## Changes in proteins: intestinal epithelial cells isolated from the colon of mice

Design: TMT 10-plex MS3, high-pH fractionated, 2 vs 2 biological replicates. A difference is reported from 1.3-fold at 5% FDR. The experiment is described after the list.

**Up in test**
Clca4b Chloride channel accessory 4B [Q3UW98] | 14-fold
Fabp6 Gastrotropin [P51162] | 5.4-fold
Slpi Antileukoproteinase [E9Q748] | 5.3-fold
Ngp Neutrophilic granule protein [O08692] | 5.2-fold
Tgtp2 T-cell-specific guanine nucleotide triphosphate-binding protein 2 [Q3T9E4] | 5.1-fold
Iigp1 Interferon-inducible GTPase 1 [Q9QZ85] | 4.7-fold
S100g Protein S100-G [P97816] | 4.1-fold
Slc5a9 Sodium/glucose cotransporter 4 [Q8VDT1] | 3.8-fold
Igtp Immunity-related GTPase family M protein 3 [Q9DCE9] | 3.7-fold
Ido1 Indoleamine 2,3-dioxygenase 1 [P28776] | 3.7-fold
Cd74 H-2 class II histocompatibility antigen gamma chain [P04441] | 3.6-fold
Ly6a Lymphocyte antigen 6A-2/6E-1 [P05533] | 3.5-fold
Trim15 Tripartite motif-containing 15 [G3UY57] | 3.2-fold
Nos2 Nitric oxide synthase, inducible [P29477] | 3.2-fold
Tac1 Protachykinin-1 [P41539] | 3-fold
Gatm Glycine amidinotransferase, mitochondrial [Q9D964] | 3-fold
Fry Protein furry homolog [E9Q8I9] | 3-fold
Slc51b Organic solute transporter subunit beta [Q80WK2] | 2.9-fold
Clca3b Chloride channel accessory 3B [E9PUL3] | 2.7-fold
Zbp1 Z-DNA-binding protein 1 [A2APF7] | 2.7-fold
Apobec3 DNA dC->dU-editing enzyme APOBEC-3 [E9QMH1] | 2.5-fold
Cd14 Monocyte differentiation antigen CD14 [P10810] | 2.4-fold
Stat1 Signal transducer and activator of transcription [Q8C3V4] | 2.3-fold
H2-D1 H-2 class I histocompatibility antigen, D-B alpha chain [P01899] | 2.3-fold
Cd177 CD177 antigen [Q8R2S8] | 2.3-fold
Tnfrsf1b Tumor necrosis factor receptor superfamily member 1B [P25119] | 2.2-fold
Tap1 Antigen peptide transporter 1 [Q3TBA3] | 2.2-fold
Ifi47 GTP-binding protein [Q61635] | 2.2-fold
Psmb8 Proteasome subunit beta type-8 [P28063] | 2.2-fold
Tap2 Antigen peptide transporter 2 [P36371] | 2.2-fold
Igsf10 Immunoglobulin superfamily member 10 [Q3V1M1] | 2.1-fold
Cyp4b1 Cytochrome P450 4B1 [Q64462] | 2.1-fold
Ercc6l DNA excision repair protein ERCC-6-like [Q8BHK9] | 2.1-fold
Scd2 Stearoyl-CoA desaturase 2 [P13011] | 2-fold
Fads2 Acyl-CoA 6-desaturase [Q9Z0R9] | 2-fold
Gbp5 Guanylate-binding protein 5 [Q8BMN7] | 2-fold
Cep55 Centrosomal protein of 55 kDa [Q8BT07] | 2-fold
H2-Eb1 H-2 class II histocompatibility antigen, I-E beta chain [P18469] | 1.9-fold
Bst2 Bone marrow stromal antigen 2 [Q8R2Q8] | 1.9-fold
Marcksl1 MARCKS-related protein [P28667] | 1.9-fold
Sp110 Sp110 nuclear body protein [Q8BVK9] | 1.9-fold
Dnajc15 DnaJ homolog subfamily C member 15 [Q78YY6] | 1.8-fold
Irgm2 Immunity-related GTPase family M protein 2 [A0A140LIF8] | 1.8-fold
Tapbp Tapasin [Q9R233] | 1.8-fold
B2m Beta-2-microglobulin [P01887] | 1.8-fold

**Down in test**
Mptx1 Pentaxin [A0A0R4J077] | 2.5-fold
Igkv5-39 Immunoglobulin kappa variable 5-39 [A0A075B5M7] | 2.4-fold
Chchd5 Coiled-coil-helix-coiled-coil-helix domain-containing protein 5 [Q9CQP3] | 1.6-fold

What differed: infection with Citrobacter rodentium lacking Map and EspF vs uninfected. Citrobacter rodentium injects a set of effector proteins into colonic epithelial cells through a type III secretion system. Here the strain lacked two of them, Map and EspF. Map mimics a Cdc42 exchange factor and targets mitochondria, and EspF disrupts tight junctions and mitochondrial function. Colonic epithelial cells from mice infected with this mutant were compared with those from uninfected mice, each sample pooling protein from several animals.

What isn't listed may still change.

Many raised proteins belong to the interferon-gamma response: immunity-related GTPases (Igtp, Iigp1, Tgtp2, Ifi47), Stat1, Ido1, Cd74, Tap1 and H2-D1. Neutrophil markers Ngp and Cd177 also increase, reflecting immune cells in the preparation. Changes are fewer and smaller than with wild-type infection, so individual small shifts should be read cautiously.